**Adh – Alcohol dehydrogenase in Drosophila melanogaster**

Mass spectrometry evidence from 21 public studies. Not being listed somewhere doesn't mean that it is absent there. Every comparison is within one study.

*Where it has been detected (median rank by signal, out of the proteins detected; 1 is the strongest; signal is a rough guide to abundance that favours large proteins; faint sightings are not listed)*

- whole body: rank 5 of 2500 (4 studies, 1 to 22)
- prepupa: rank 10 of 6900 (1 study)
- head: rank 16 of 4600 (4 studies, 2 to 21)
- preblastoderm embryo extract: rank 18 of 2500 (1 study)
- midgut: rank 19 of 1400 (3 studies, 3 to 41)
- larva: rank 50 of 5100 (2 studies, 8 to 93)
- male accessory gland: rank 56 of 1500 (1 study)
- female reproductive tract: rank 73 of 1700 (1 study)
- embryo: rank 83 of 1600 (1 study)
- flight muscle: rank 100 of 2200 (1 study)
- testis: rank 210 of 5700 (1 study)
- trachea: rank 180 of 700 (1 study)

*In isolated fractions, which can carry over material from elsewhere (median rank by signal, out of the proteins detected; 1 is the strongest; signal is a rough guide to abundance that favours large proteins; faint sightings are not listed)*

- brain, mitochondria: rank 9 of 2000 (1 study)

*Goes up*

- dissected guts of adult male Drosophila melanogaster | P. entomophila infection (6 h) vs uninfected | 2.2× (n=5)
- dissected guts of adult male Drosophila melanogaster | P. entomophila infection (16 h) vs uninfected | 2.3× (n=5)
- dissected guts of adult female Drosophila melanogaster | P. entomophila infection (16 h) vs uninfected | 2.6× (n=5)

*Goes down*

- fat body of third instar Drosophila melanogaster larvae | POLγ exonuclease-deficient mtDNA mutator vs tamas wild-type control | 1.5× (n=4)
- whole third instar Drosophila melanogaster larvae | POLγ exonuclease-deficient mtDNA mutator vs tamas wild-type control | 1.5× (n=4)

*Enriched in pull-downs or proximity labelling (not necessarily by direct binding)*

- NeutrAvidin pull-downs of biotinylated proteins from fat body of Drosophila melanogaster larvae 6 h after wing imaginal disc ablation | Golgi Mgat2-TurboID vs cytosolic V5-TurboID labeling | 2.1× (n=3)
- NeutrAvidin pull-downs of biotinylated proteins from fat body of Drosophila melanogaster larvae 6 h after wing imaginal disc ablation | ER BirA*G3-ER vs cytosolic V5-TurboID labeling | 2.2× (n=3)

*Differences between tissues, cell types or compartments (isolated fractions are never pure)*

- Drosophila melanogaster | jump muscle vs flight muscle | 1.3× lower (n=2)